**Homo sapiens KCNQ1 (Potassium voltage-gated channel subfamily KQT member 1) [P51787]**

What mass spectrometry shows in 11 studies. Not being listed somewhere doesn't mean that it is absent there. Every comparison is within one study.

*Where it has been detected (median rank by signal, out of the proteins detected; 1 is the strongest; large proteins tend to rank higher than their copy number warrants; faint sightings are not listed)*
SW1463 cells: rank 2900 of 8600 (1 study)
enteroids: rank 3600 of 6300 (1 study)
iPSC-derived macrophages: rank 4600 of 9100 (1 study)
adrenal gland: rank 4200 of 6300 (1 study)
colon organoids: rank 5200 of 7500 (1 study)
COR-L24 cells: rank 5900 of 8500 (1 study)
LS180 cells: rank 7100 of 11000 (1 study)

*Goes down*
apical-out suspension culture vs Matrigel culture, both in differentiation medium for 6 days [human jejunal enteroids derived from adult stem cells]: quantified only in Matrigel enteroids (n=4)

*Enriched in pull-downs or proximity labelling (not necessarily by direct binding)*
IRE1α-TurboID vs V5-TurboID control, both with DMSO [streptavidin pull-downs of biotinylated proteins from human HMC-1.2 mast cell leukemia cells expressing IRE1α-TurboID vs streptavidin pull-downs of biotinylated proteins from human HMC-1.2 mast cell leukemia cells expressing V5-TurboID]: quantified only in IRE1a DMSO (n=3)

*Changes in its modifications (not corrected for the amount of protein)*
S407 phosphorylation (P51787): vvDD-IL2 vaccinia virus infection vs mock [human PANC-1 pancreatic carcinoma cells]: 1.6-fold lower (n=4)
S407 phosphorylation (P51787): LB-100 (4 µM, 12 h) vs untreated [human SW-480 colorectal adenocarcinoma cells]: 5.5-fold lower (n=4)